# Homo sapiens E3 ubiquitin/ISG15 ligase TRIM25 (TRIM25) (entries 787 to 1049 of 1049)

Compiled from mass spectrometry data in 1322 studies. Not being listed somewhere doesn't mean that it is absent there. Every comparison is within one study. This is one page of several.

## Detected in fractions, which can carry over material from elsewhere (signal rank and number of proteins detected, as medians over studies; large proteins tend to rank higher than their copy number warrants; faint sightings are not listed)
trophectoderm stem cells, nanovesicles  #540 of 2100 (1 study)
BLaER1 cells, chromatin  #840 of 4800 (1 study)
cerebral cortex, microvessels  #980 of 6100 (1 study)
RPMI 8226 cells, cell surface  #640 of 2600 (2 studies, 380 to 910)
PC-3 cells, membranes  #860 of 4600 (1 study)
engineered vascular tissue, soluble extract  #1200 of 8100 (1 study)
seminal plasma, extracellular vesicles  #610 of 2200 (1 study)
BEAS-2B cells, nucleus  #770 of 3600 (1 study)
brain microvascular endothelial cells, extracellular vesicles  #720 of 2900 (1 study)
MDA-MB-231 cells, cytosol  #870 of 4200 (1 study)
HEK293F cells, nucleus  #980 of 5100 (1 study)
MDS-L cells, nucleus  #670 of 2400 (1 study)
RPE1 cells, chromatin  #940 of 4600 (1 study)
HUVEC, culture medium  #780 of 3100 (1 study)
MDA-MB-231 cells, nucleus  #950 of 4600 (1 study)
spinal cord, synaptoneurosomes  #1000 of 5500 (1 study)
HCT116 cells, nucleus  #780 of 3100 (4 studies, 160 to 820)
PC-3 cells, extracellular vesicles  #840 of 3600 (1 study)
A549 cells, early endosomes (Homo sapiens with Influenza A virus)  #1200 of 7400 (1 study)
brain, sarkosyl-insoluble fraction  #720 of 2500 (1 study)
iPSC-derived cardiac fibroblast matrix, decellularized extracellular matrix  #1100 of 5700 (1 study)
angular gyrus, sarkosyl-insoluble fraction  #1300 of 7500 (1 study)
retina, lysis buffer extract  #960 of 4400 (1 study)
AMO-1 cells, cell surface  #850 of 3300 (2 studies, 820 to 880)
LS1034 cells, culture medium  #1200 of 5700 (1 study)
LAPC-4 cells, extracellular vesicles  #1200 of 5600 (1 study)
liver, low-speed pellet  #940 of 3600 (1 study)
brain white matter, myelin  #1100 of 4600 (1 study)
pancreatic cancer cell lines, culture medium  #1000 of 4100 (1 study)
fibroblasts, cytosol (Homo sapiens with Murine respirovirus)  #1300 of 5900 (1 study)
naive pluripotent stem cells, chromatin  #1200 of 5600 (1 study)
BEAS-2B cells, cytoplasm  #1000 of 3800 (1 study)
MDA-MB-231 cells, membranes  #1100 of 4300 (1 study)
A549 cells, late endosomes (Homo sapiens with Influenza A virus)  #1500 of 7200 (1 study)
fibroblasts, cytosol  #1300 of 6100 (1 study)
HEK293 cells, soluble fraction  #1200 of 4300 (1 study)
foreskin fibroblasts, cytoplasm  #1400 of 5900 (1 study)
vascular smooth muscle cells, extracellular vesicles  #1100 of 3900 (1 study)
Jurkat cells, extracellular vesicles  #1300 of 4600 (1 study)
metastatic melanoma tissue, extracellular vesicles  #1600 of 6000 (1 study)

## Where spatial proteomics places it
nucleus  U2OS cells, CFBE41o- cells
cytosol, including cytoskeleton  HCC827 cells, NCI-H322 cells

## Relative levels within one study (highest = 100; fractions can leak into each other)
pleura cancer cell lines 100, thyroid cancer cells 85, kidney cancer cell lines 69, haematopoietic and lymphoid cancer cell lines 64, down to bone cancer cell lines 23
HBMEC/ciB cells crude membranes 100, HBMEC/ciB cells plasma membrane 97, hCMEC/D3 cells crude membranes 56, hCMEC/D3 cells plasma membrane 47
MDA-MB-231 cells 100, HCC2157 cells 83, HCC1599 cells 76, BT-549 cells 68, down to SUM185PE cells 47
foreskin fibroblasts 100, induced pluripotent stem cells 37, embryoid bodies 24
HT-29 cells 100, RKO cells 82, induced pluripotent stem cells 44
foreskin fibroblasts 100, embryoid bodies 56, embryonic stem cells 54
foreskin fibroblasts 100, embryoid bodies 72, embryonic stem cells 55
EOL-1 cells 100, THP-1 cells 98, MOLM-13 cells 98, OCI-AML5 cells 97, down to HEL92.1.7 cells 37
SK-MEL-3 cells 100, G-361 cells 81, A375 cells 73, SK-MEL-1 cells 62, down to RPMI-7951 cells 47
foreskin fibroblasts 100, 2102Ep cells 43, embryonic stem cells 43
MKN cells 100, NUGC cells 64, HFE cells 30
HUVEC 100, iPSC-derived endothelial cells 16, induced pluripotent stem cells 14
fractions of trophectoderm stem cells: nanovesicles 100, whole 53, extracellular vesicles 34
stromal vascular fraction 100, white adipose tissue 48, adipocytes 43
HCT116 cells 100, RPE1 cells 53, U2OS cells 53, HEK293T cells 32
SNU-387 cells 100, HuH-1 cells 96, HLE cells 91, HLF cells 86, down to SNU-182 cells 9
MCF7 cells 100, A431 cells 91, LPS141 cells 69, SK-MEL-2 cells 63, down to Jurkat cells 35
SNU-387 cells 100, HuH-1 cells 97, HLE cells 92, HLF cells 86, down to SNU-182 cells 9
NCI-H1975 cells culture medium 100, NCI-H1437 cells culture medium 100, NCI-H23 cells culture medium 40
GIN8 cells 100, GIN28 cells 97, GIN31 cells 67, astrocytes 37
GIN8 cells membranes 100, GIN28 cells membranes 58, GIN31 cells membranes 45, astrocytes membranes 39
PANC-1 cells 100, PANC-1 and stellate cell co-culture 92, pancreatic stellate cells 7
PANC-1 cells 100, PANC-1 and stellate cell co-culture 84, pancreatic stellate cells 40
JHOC-5 cells 100, NIH:OVCAR-3 cells 91, SK-OV-3 cells 90, KURAMOCHI cells 74, down to ES-2 cells 35
MDA-MB-231 cells 100, MCF10A cells 60, BT-549 cells 33
fractions of MDA-MB-231 cells: small extracellular vesicles 100, blebbisomes 77, motile vesicles 57, large extracellular vesicles 26

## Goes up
IFNα (500 U/ml, 16 h) vs no IFNα, in V5-EGFP expressing cells, in human A549 cells expressing doxycycline-induced V5-tagged proteins: 1.9x (n=3)
wild-type IFN-beta 1x vs mock, in human A549 lung epithelial cells carrying an ISG15-promoter Renilla reporter (AIR cells): 1.6x (n=3)
wild-type IFN-beta 10x vs mock, in human A549 lung epithelial cells carrying an ISG15-promoter Renilla reporter (AIR cells): 2.1x (n=3)
IFN-beta deltaS13 1x vs mock, in human A549 lung epithelial cells carrying an ISG15-promoter Renilla reporter (AIR cells): 1.9x (n=3)
IFN-beta deltaS13 10x vs mock, in human A549 lung epithelial cells carrying an ISG15-promoter Renilla reporter (AIR cells): 2.4x (n=3)
HSL siRNA knockdown vs control GFP siRNA, in conditioned medium of human adipocytes differentiated in culture from adipose-derived stem cells: 1.8x (n=8)
interferon-gamma vs untreated, in immortalized fetal human astrocytes (SV40): 1.7x (n=3)
EBV infection (4 days) vs uninfected, in primary B cells isolated from human peripheral blood and cultured: 1.6x (n=3)
EBV infection (7 days) vs uninfected, in primary B cells isolated from human peripheral blood and cultured: 1.8x (n=3)
EBV infection (14 days) vs uninfected, in primary B cells isolated from human peripheral blood and cultured: 1.8x (n=3)
EBV infection (28 days) vs uninfected, in primary B cells isolated from human peripheral blood and cultured: 1.6x (n=3)
7 days storage vs immediate processing, citrate tube, in large extracellular vesicles isolated from blood plasma of healthy adults: quantified only in Citrate 7 d (n=3)
triple-negative breast tumor vs matched adjacent non-tumor tissue, in surgically resected breast tissue from patients with triple-negative breast cancer: 1.7x (n=9)
RS-35d (20 µM, 24 h) vs DMSO vehicle, in human BxPC-3 pancreatic ductal adenocarcinoma cells: 2x (n=3)
TNFa-mix vs untreated, in human Caco-2 cells: 1.5x (n=6)
SARS-CoV-2 infection (24 h) vs mock, in human Calu-3 cells: 1.5x (n=3)
ancestral SARS-CoV-2 (3 days) vs UV-inactivated ancestral virus, in human Calu-3 lung adenocarcinoma cells: 1.3x (n=3)
hESC-macrophage engraftment vs no macrophages, day 3, in engineered cardiac microtissues from human embryonic stem cell-derived cardiomyocytes and fibroblasts: 1.8x (n=7)
100 U interferon-beta vs vehicle at time point 7, in primary human CD4 T cells: 2x (n=4)
1000 U interferon-beta vs vehicle at time point 7, in primary human CD4 T cells: 1.9x (n=4)
influenza A virus infection vs mock, in human cultured cells: 1.5x (n=3)
30 days of differentiation vs undifferentiated stem cells, in human neocortex-derived neuroepithelial stem cell cultures: 2.3x (n=3)
60 days of differentiation vs undifferentiated stem cells, in human neocortex-derived neuroepithelial stem cell cultures: 3.1x (n=3)
90 days of differentiation vs undifferentiated stem cells, in human neocortex-derived neuroepithelial stem cell cultures: 3.4x (n=3)
120 days of differentiation vs undifferentiated stem cells, in human neocortex-derived neuroepithelial stem cell cultures: 2.8x (n=2)
eosinophilic esophagitis vs healthy control, in esophageal epithelial biopsies from adults: 1.7x (n=10)
IFNα2a vs untreated, in USP18 knockout, in human HAP1 cells: 2.6x (n=3)
heat shock vs control, in crude chromatin fraction of human HEK293 cells: 1.9x (n=3)
heat shock followed by recovery vs control, in crude chromatin fraction of human HEK293 cells: 1.6x (n=3)
day 12 of HC3X differentiation vs day 0 undifferentiated, in human induced pluripotent stem cells undergoing hepatogenic differentiation: 2.4x (n=4)
HCMV infection (48 h) vs mock, in ZAP knockout cells, in human HFF-1 foreskin fibroblasts: 2.2x (n=4)
HCMV infection (72 h) vs mock, in ZAP knockout cells, in human HFF-1 foreskin fibroblasts: 1.7x (n=4)
TNFα and IL-1β stimulation (14 days) vs unstimulated, in small extracellular vesicles from the supernatant of human iPSC-derived astrocytes: 1.7x (n=5)
day 17 of differentiation vs day 0, in human induced pluripotent stem cells differentiated into keratinocytes in culture: 1.6x (n=5)
passage 0 vs day 17 of differentiation, in human induced pluripotent stem cells differentiated into keratinocytes in culture: 2.5x (n=5)
IFNγ plus LPS (48 h) vs untreated, in macrophages differentiated from human induced pluripotent stem cells: 1.5x (n=3)
IFNγ plus LPS vs IL-4 (48 h), in macrophages differentiated from human induced pluripotent stem cells: 1.7x (n=3)
day 17 of differentiation vs day 0 iPSCs, in human Ff-I01 iPSCs differentiated into hepatocyte-like cells in 2D culture: 1.6x (n=2)
day 21 of differentiation vs day 0 iPSCs, in human Ff-I01 iPSCs differentiated into hepatocyte-like cells in 2D culture: 4x (n=3)
PMA vs untreated, in SNORD127-inactivated cells, in human K562 cells with SNORD127 gene inactivated: 1.6x (n=3)
PMA vs untreated, in SNORD98-inactivated cells, in human K562 cells with SNORD98 gene inactivated: 1.6x (n=4)
PMA vs untreated, in SNORD91A-inactivated cells, in human K562 cells with SNORD91A gene inactivated: 1.7x (n=4)
MYLIP knockdown vs non-targeting control, in lysosomes isolated by Lyso-IP from human K562 CRISPRi cells (total lysosomal extract): 1.4x (n=3)
bicalutamide-resistant vs parental, in human LNCaP prostate cancer cells grown as 3D organoids in matrix: 1.5x (n=4)
apalutamide-resistant vs parental, in human LNCaP prostate cancer cells grown as 3D organoids in matrix: 1.7x (n=4)
MDA-MB-231 triple-negative breast cancer cells vs non-tumorigenic MCF-10A cells, in human MDA-MB-231 breast cancer cells vs human MCF-10A breast epithelial cells: 1.7x (n=9)
DNMT3L knockout vs wild type, in chromatin-enriched fraction of human H9 naive pluripotent stem cells: 1.5x (n=3)
SARS-CoV-2 infection (72 h) vs mock infection, in primary human nasal epithelial cells differentiated at air-liquid interface: 1.3x (n=6)
day 59 duct-like organoids vs day 13 pancreatic progenitors, in pancreatic cells differentiated in vitro from human embryonic stem cell line HUES8: 2.5x (n=3)
PC3 prostate cancer cells vs benign RWPE-1 cells, both in MEM, in human PC3 prostate cancer cells vs human RWPE-1 benign prostate epithelial cells: 1.8x (n=3)
day 8 vs day 0 of neuronal induction, 2D culture, in human ReNcell neural stem cells differentiated into neurons: 1.3x (n=2)
day 18 vs day 0 of neuronal induction, 2D culture, in human ReNcell neural stem cells differentiated into neurons: 1.5x (n=2)
enlarged cells vs contact-inhibited cells, both in palbociclib for 6 days, in human RPE1 cells arrested in G1 with palbociclib: 1.6x (n=3)
10 µM TBBPA vs DMSO (8 days), in in vitro differentiated human SGBS adipocytes: 1.6x (n=4)
differentiation for 10 days vs undifferentiated, wild type, in human SH-SY5Y neuroblastoma cells: 1.5x (n=3)
MZ1-resistant vs parental, in human SUM159 breast cancer cells: 1.5x (n=4)
semantic dementia vs non-demented controls, in laser-microdissected grey matter of temporal cortex from human post-mortem brain: 1.9x (n=22)
interferon alpha (10 ng/mL, 16 h) vs untreated, in human THP-1 monocytic cells: 1.5x (n=3)
heat-inactivated MVA (12 h) vs mock-infected (12 h), in PMA-differentiated human THP-1 macrophages: 1.5x (n=2)
LPS + IFNγ (48 h) vs PBS control, in PMA-differentiated human THP-1 macrophages: 2.2x (n=4)
M1-like polarization (IFN-gamma + LPS) vs M0 macrophages, in PMA-differentiated human THP-1 macrophages: 1.5x (n=3)
tRNALeu(TAA) transfection vs no tRNA, both with 100 nM camptothecin, in human TOV-112D ovarian cancer cells treated with transfection reagent: 2.1x (n=3)
BAP1 overexpression vs control, in trophoblast organoids derived from human trophoblast stem cells: 1.9x (n=3)
etoposide-resistant WERI-ETOR vs parental WERI-RB1, in human WERI-RB1 retinoblastoma cells: 1.9x (n=5)

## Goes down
HIV-1 and SARS-CoV-2 co-infection vs mock, in primary human brain astrocytes cultured from healthy cortical tissue: 1.3x (n=3)
24 h after induction vs uninduced, both DMSO vehicle, in chromatin fraction of human BLaER1 cells: 2x (n=3)
adipogenic differentiation (14 days) vs undifferentiated, in human bone marrow-derived mesenchymal stromal cells expanded in culture: 2.8x (n=5)
BT-549 triple-negative breast cancer cells vs non-tumorigenic MCF-10A cells, in human BT-549 breast cancer cells vs human MCF-10A breast epithelial cells: 1.7x (n=9)
TWS119 (7 µmol/L) vs DMSO, in chronically stimulated human primary CD8+ T cells expanded in culture: 2.2x (n=3)
day 25 vs day 0 of differentiation, in human cerebral organoids derived from stem cells: 1.9x (n=4)
day 43 vs day 0 of differentiation, in human cerebral organoids derived from stem cells: 2.3x (n=4)
day 70 vs day 0 of differentiation, in human cerebral organoids derived from stem cells: 2.2x (n=4)
day 120 vs day 0 of differentiation, in human cerebral organoids derived from stem cells: 1.7x (n=4)
cortical organoids (IDMA medium) vs undifferentiated iPSCs, in 10-week cortical organoids differentiated from human induced pluripotent stem cells vs human induced pluripotent stem cells (UCLiOO017-A-1 line): 4.1x (n=3)
cortical organoids (BrainPhys medium) vs undifferentiated iPSCs, in 10-week cortical organoids differentiated from human induced pluripotent stem cells vs human induced pluripotent stem cells (UCLiOO017-A-1 line): 2.7x (n=3)
14 days of differentiation (PBS) vs undifferentiated, in human neural stem cells differentiated in culture for 14 days vs human neural stem cells in culture: 1.6x (n=3)
embryoid bodies vs iPSCs, in embryoid bodies differentiated from human hi12 iPSCs vs human hi12 induced pluripotent stem cells: 1.5x (n=3)
NAA35 knockout vs wild type, in human HAP1 cells: 2.5x (n=4)
cysteine-free medium vs complete medium (24 h), in human HEK293T cells: 1.5x (n=4)
10 µM tebufenpyrad vs DMSO control, 24 h, in differentiated human HepaRG liver cells: 1.7x (n=3)
middle-dose deoxynivalenol vs DMSO vehicle, in differentiated human HepaRG hepatocyte-like cells: 1.6x (n=4)
high-dose deoxynivalenol vs DMSO vehicle, in differentiated human HepaRG hepatocyte-like cells: 1.7x (n=4)
simvastatin (25 µM, 48 h) vs vehicle control, in human HepG2 cells: quantified only in control (n=3, technical repeats)
monkeypox virus infection (12 h) vs mock infection (12 h), in human HFF-1 foreskin fibroblast cells: 2.5x (n=5)
monkeypox virus infection (24 h) vs mock infection (24 h), in human HFF-1 foreskin fibroblast cells: 2.7x (n=5)
vaccinia virus 12 h vs 18 h mock, in human HFFF-TERT fibroblasts: 1.5x (n=3)
vaccinia virus 18 h vs 18 h mock, in human HFFF-TERT fibroblasts: 1.5x (n=3)
MVA infection with cytosine arabinoside (18 h) vs mock-infected, in human HFFF-TERT telomerase-immortalised foreskin fibroblasts: 1.9x (n=2)
narciclasine (24 h) vs DMSO, in human HMC3 microglial cells: 1.6x (n=3)
miR-940 overexpression vs control pre-miR transfection, in human HT-1080 fibrosarcoma cells: 1.8x (n=4)
day 7 vs day 0 of differentiation, in human imBMEP-A immortalized bone marrow erythroid progenitor cells: 2.6x (n=8)
day 1 vs day 0 of neuronal differentiation, in H9 human embryonic stem cells differentiating into induced neurons by NGN2 induction: 2x (n=2)
day 2 vs day 0 of neuronal differentiation, in H9 human embryonic stem cells differentiating into induced neurons by NGN2 induction: 2.2x (n=2)
day 4 vs day 0 of neuronal differentiation, in H9 human embryonic stem cells differentiating into induced neurons by NGN2 induction: 3.4x (n=2)
day 6 vs day 0 of neuronal differentiation, in H9 human embryonic stem cells differentiating into induced neurons by NGN2 induction: 4.3x (n=2); this study has 3 more such comparisons
9 days of differentiation vs undifferentiated iPSCs, in human iPSC-derived NGN2-induced glial-free excitatory neurons (igNeurons) differentiated from iPSCs: quantified only in iPSC day 0 (n=3)
day 40 neurons vs undifferentiated iPSCs, in human iPSC-derived NGN2-induced glial-free excitatory neurons (igNeurons) differentiated from iPSCs: 2.1x (n=3)
day 7 of neuronal induction vs undifferentiated iPSCs, in human iPSC-derived cells carrying doxycycline-inducible NGN2, cultured feeder-free: 18x (n=3)
day 14 of neuronal induction vs undifferentiated iPSCs, in human iPSC-derived cells carrying doxycycline-inducible NGN2, cultured feeder-free: 11x (n=3)
iPSC 201B7 vs parental dermal fibroblasts, in human induced pluripotent stem cells 201B7 vs human dermal fibroblasts HDF1388 in culture: 4.1x (n=3)
day 3 of neuronal differentiation vs undifferentiated iPSCs, in human KOLF2.1J iPSCs differentiated into neurons in culture: 2.5x (n=5)
day 7 of neuronal differentiation vs undifferentiated iPSCs, in human KOLF2.1J iPSCs differentiated into neurons in culture: 16x (n=5)
day 10 of neuronal differentiation vs undifferentiated iPSCs, in human KOLF2.1J iPSCs differentiated into neurons in culture: quantified only in day 0 (n=5)
day 14 of neuronal differentiation vs undifferentiated iPSCs, in human KOLF2.1J iPSCs differentiated into neurons in culture: quantified only in day 0 (n=5)
day 21 of neuronal differentiation vs undifferentiated iPSCs, in human KOLF2.1J iPSCs differentiated into neurons in culture: 14x (n=5)
day 1 vs day 0 of doxycycline-induced NGN3 differentiation, in human NGN3-inducible iPSC-derived neurons (NGN3m line) differentiated in culture: 1.6x (n=3)
day 3 vs day 0 of doxycycline-induced NGN3 differentiation, in human NGN3-inducible iPSC-derived neurons (NGN3m line) differentiated in culture: 3.4x (n=3)
day 5 vs day 0 of doxycycline-induced NGN3 differentiation, in human NGN3-inducible iPSC-derived neurons (NGN3m line) differentiated in culture: 4.8x (n=3)
day 4 of differentiation vs day 0 iPSCs, in human Ff-I01 iPSCs differentiated into hepatocyte-like cells in 2D culture: 1.7x (n=2)
day 7 of differentiation vs day 0 iPSCs, in human Ff-I01 iPSCs differentiated into hepatocyte-like cells in 2D culture: 1.7x (n=3)
chronic BRAF-inhibitor resistant vs parental, both DMSO-treated, in human K029A melanoma cells: 2.2x (n=3)
hepatocellular carcinoma tumor vs matched adjacent non-tumor tissue, in liver tissue of hepatocellular carcinoma patients: 1.5x (n=8)
10 nM R1881 vs ethanol vehicle, in human LNCaP cells grown in charcoal-stripped serum medium: 1.7x (n=3)
day 15 of differentiation vs day 0, wild type, in human LUHMES cells differentiated towards neurons in culture: 4.6x (n=3)
long-term estrogen-deprived (LTED) cells in their own estrogen-free medium vs parental cells in normal medium, in human MCF7 breast cancer cells: 1.5x (n=3)
formalin-fixed paraffin-embedded vs fresh frozen preservation, in WHO grade I meningioma tumour tissue from patients: 2.2x (n=8)
E14 (1 µM, 18 h) vs DMSO, in human MM.1S multiple myeloma cells: 1.6x (n=4)
day 10 vs day 1 of differentiation, without IGF1, in primary human myotubes differentiated in culture from skeletal muscle myoblasts in serum-free medium: 1.5x (n=4)
vvDD-IL2 vaccinia virus infection vs mock, in human PANC-1 pancreatic carcinoma cells: 1.5x (n=4)
pancreatoblastoma vs normal, in formalin-fixed paraffin-embedded pancreas tissue from people: 1.6x (n=9)
doxycycline-induced EWSR1-FLI1 knockdown vs untreated, in human RH-1 Ewing sarcoma cells with doxycycline-inducible EWSR1-FLI1 shRNA: 1.7x (n=3)
differentiated vs undifferentiated, wild type, in human SH-SY5Y neuroblastoma cells: 1.7x (n=3)
doxycycline-induced EWSR1-FLI1 knockdown vs untreated, in human SK-ES-1 Ewing sarcoma cells with doxycycline-inducible EWSR1-FLI1 shRNA: 1.7x (n=3)
8 days vs 0 min of differentiation, in human pluripotent stem cells differentiating into cerebral organoids: 1.4x (n=4)
MVA infection (12 h) vs mock-infected (12 h), in PMA-differentiated human THP-1 macrophages: 1.3x (n=2)
2-bromopalmitate vs DMSO vehicle, in PMA-differentiated human THP-1 macrophages stimulated with LPS and IFNγ for 3 h: 1.6x (n=3)
PMA-differentiated M0 macrophages vs undifferentiated THP-1 monocytes, in PMA-differentiated human THP-1 macrophages vs human THP-1 cells: 1.6x (n=3)
TBXT-inhibiting DARPin D4 vs control DARPin E3_5, both with non-targeting sgRNA, in human UM-Chor1 chordoma cells expressing Cas9: 1.5x (n=3)

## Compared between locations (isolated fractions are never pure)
embryonal carcinoma cells vs foreskin fibroblasts, in Homo sapiens: 2.1x lower (n=3)
primary adipocytes vs stromal vascular fraction, in Homo sapiens: 2.4x lower (n=7)
nucleus vs cytosol, resting cells, in Homo sapiens CD4+ T cells: 2.9x lower (n=3)
membrane/organelle fraction vs cytosol, resting cells, in Homo sapiens CD4+ T cells: 2.5x lower (n=3)
isolated cerebral vessels vs bulk cortical tissue, in cortical brain tissue of healthy adult humans: 2.8x higher (n=4)
nucleus vs cytoplasm in mock-infected cells, in Homo sapiens cultured cells: 3.3x lower (n=4)
supermeres vs extracellular vesicle pellet, 3D culture, in conditioned medium of human DiFi colorectal cancer cells: quantified only in EV pellet 3D (n=3)
embryonic stem cells vs foreskin fibroblasts, in Homo sapiens: 2.3x lower (n=3)
fibroblasts vs embryonic stem cells, in Homo sapiens: 2.8x higher (n=3)
fibroblasts vs iPSCs, in Homo sapiens: 2.7x higher (n=3)
foreskin fibroblasts vs H9 embryonic stem cells, in Homo sapiens: 1.8x higher (n=3)
foreskin fibroblasts vs HS980 embryonic stem cells, in Homo sapiens: 1.8x higher (n=3)
nuclear vs cytoplasmic fraction, mock-infected, in Homo sapiens foreskin fibroblasts: 3.7x lower (n=3)
HBMEC/ciB vs hCMEC/D3 plasma membrane, in Homo sapiens plasma membrane: 2.1x higher (n=3)
HCT116 vs HCT15 cells, both with BSA vehicle, in Homo sapiens: 1.9x higher (n=6)
microsomes vs cell lysate, in human HEK293T cells expressing cleavable epitope-tagged REEP5: 1.3x lower (n=3)
microsomes vs cell lysate, in human HEK293T cells expressing cleavable epitope-tagged SEC61b: 1.4x lower (n=3)
HepG2 cells vs PH5CH hepatocytes, in Homo sapiens: 1.8x higher (n=3)
HLE cells vs PH5CH hepatocytes, in Homo sapiens: 2.1x higher (n=3)
HT-29 cells vs iPSCs, in Homo sapiens: 2.3x higher (n=3)
HUVECs vs iPSCs, in Homo sapiens: 6.6x higher (n=3)
hiPS cells vs HEK293 cells, both carrying inducible KRAB-dCas9, in Homo sapiens: 31x higher (n=3)
CD44-negative GLAST-negative oligodendrocyte-like cells vs CD44-positive GLAST-positive astrocyte-like cells, in sorted cells of the IDH1-mutant astrocytoma-derived line LGG275 after growth factor withdrawal: 1.5x lower (n=3)
MCF-7 vs HEK293 cells, in Homo sapiens: 2.3x higher (n=3)
MoVes vs small EVs, in extracellular vesicles from human MDA-MB-231 breast cancer cells: 1.7x lower (n=3)
monocytes vs CD8+ T cells, in Homo sapiens: 3.9x higher (n=4)
hSYN1::dTomato+ neurons vs SOX2::EGFP+ progenitors at day 40, in Homo sapiens: 2.5x lower (n=3)
hSYN1::dTomato+ neurons vs SOX2::EGFP+ progenitors at day 60, in Homo sapiens: 2.4x lower (n=3)
hSYN1::dTomato+ neurons vs SOX2::EGFP+ progenitors at day 90, in Homo sapiens: 2.3x lower (n=3)
hSYN1::dTomato+ neurons vs SOX2::EGFP+ progenitors at day 120, in Homo sapiens: 1.7x lower (n=3)
islets vs exocrine tissue, non-pregnant, in Homo sapiens: 2x lower (n=6)
stroma vs tumor epithelium, in Homo sapiens: 1.9x lower (n=15)
PC3 vs 22RV1 cells, both vehicle controls in full medium, in Homo sapiens: 6.7x higher (n=2)
RKO cells vs iPSCs, in Homo sapiens: 1.9x higher (n=3)
RS4;11 B-ALL cells vs EBV B lymphoblastoid cells, in Homo sapiens cell surface: 2.2x higher (n=3)
SCC-25 cells vs HSC-6 cells, in Homo sapiens: 2x higher (n=3)
whole adipose tissue vs stromal vascular fraction, in Homo sapiens: 2x lower (n=7)

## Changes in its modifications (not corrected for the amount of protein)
K332 acetylation (Q14258): HDAC3 knockout with catalytically inactive HDAC3 vs wild type, in human HAP1 cells: 1.4x lower (n=3)
K345 acetylation (Q14258): HDAC3 knockout with catalytically inactive HDAC3 vs wild type, in human HAP1 cells: 1.3x lower (n=3)
K349 acetylation (Q14258): HDAC3 knockout with catalytically inactive HDAC3 vs wild type, in human HAP1 cells: 1.5x lower (n=3)
K439 ubiquitylation (GlyGly on lysine) (Q14258): atrial fibrillation vs sinus rhythm, in left atrial appendage tissue of patients undergoing cardiac valve surgery: 1.5x higher (n=3)
K508 acetylation (Q14258): HDAC3 knockout with catalytically inactive HDAC3 vs wild type, in human HAP1 cells: 1.4x lower (n=3)
S100 phosphorylation (Q14258): hypoxia and glucose deprivation vs normoxia and glucose-replete, in human 5637 bladder cancer cells: 2.1x lower (n=3)
S100 phosphorylation (Q14258): 10% serum (10 min) vs untreated, in human BT-474 cells: 1.6x lower (n=4)
S100 phosphorylation (Q14258): 10% serum (10 min) vs untreated, in human cardiac myocytes (HCM) in culture: 3x lower (n=4)
S100 phosphorylation (Q14258): 10% serum (10 min) vs untreated, in human DLD-1 cells: 1.7x lower (n=4)
S100 phosphorylation (Q14258): 10% serum (10 min) vs untreated, in human MIA PaCa-2 cells: 69x lower (n=4)
S100 phosphorylation (Q14258): cisplatin for 24 h vs untreated, V5 control cells, in human OVCAR5 ovarian cancer cells: 1.6x lower (n=4)
S100 phosphorylation (Q14258): cisplatin for 24 h vs untreated, V5-CT45 cells, in human OVCAR5 ovarian cancer cells: 1.7x lower (n=4)
S100 phosphorylation (Q14258): vvDD-IL2 vaccinia virus infection vs mock, in human PANC-1 pancreatic carcinoma cells: 1.9x lower (n=4)
S100 phosphorylation (Q14258): 2 µM rosiglitazone vs solvent control, in differentiated human SGBS adipocytes at day 12: 8x higher (n=4)
S100 phosphorylation (Q14258): differentiated adipocytes (solvent) vs preadipocytes, in differentiated human SGBS adipocytes at day 12 vs human SGBS preadipocytes: 28x lower (n=4)
S100 phosphorylation (Q14258): SCF (30 min) vs untreated, in human skin-derived mast cells cultured from skin: 2x lower (n=3)
S100 phosphorylation (Q14258): SCF (30 min) vs untreated, in human skin-derived mast cells cultured from foreskin tissue: 2x lower (n=3)
S100 phosphorylation (Q14258): LB-100 (4 µM, 12 h) vs untreated, in human SW-480 colorectal adenocarcinoma cells: 2x higher (n=4)
S100 phosphorylation (Q14258): 10 µM L41 (72 h) vs untreated, in human U251 glioblastoma cells: 2x lower (n=4)
S435 phosphorylation (Q14258): cisplatin for 24 h vs untreated, V5-CT45 cells, in human OVCAR5 ovarian cancer cells: 2.2x lower (n=4)
S435 phosphorylation (Q14258): SCF (8 min) vs untreated, in human skin-derived mast cells cultured from skin: 1.8x lower (n=3)
S435 phosphorylation (Q14258): SCF (8 min) vs untreated, in human skin-derived mast cells cultured from foreskin tissue: 1.8x lower (n=3)
S546 phosphorylation (Q14258): 10% serum (10 min) vs untreated, in human ML-1 cells: 3.2x lower (n=4)
S97 phosphorylation (Q14258): 2 µM rosiglitazone vs solvent control, in differentiated human SGBS adipocytes at day 12: 6.7x higher (n=4)
S97 phosphorylation (Q14258): differentiated adipocytes (solvent) vs preadipocytes, in differentiated human SGBS adipocytes at day 12 vs human SGBS preadipocytes: 24x lower (n=4)
T434 phosphorylation (Q14258): MRTX1257 (24 h) vs DMSO, in human MIA PaCa-2 pancreatic cancer cells: 1.3x higher (n=4)
T91 phosphorylation (Q14258): 30 min anti-IgM stimulation vs unstimulated, both with DMSO solvent, in human BL-2 Burkitt lymphoma cells: 1.3x higher (n=2)
T91 phosphorylation (Q14258): 10% serum (10 min) vs untreated, in human cardiac myocytes (HCM) in culture: 12x higher (n=4)
T91 phosphorylation (Q14258): 10% serum (10 min) vs untreated, in human ML-1 cells: 3.7x higher (n=4)
T91 phosphorylation (Q14258): USP7 inhibitor (4 h) vs untreated, in human retinal pigment epithelial cells: 1.4x higher (n=2)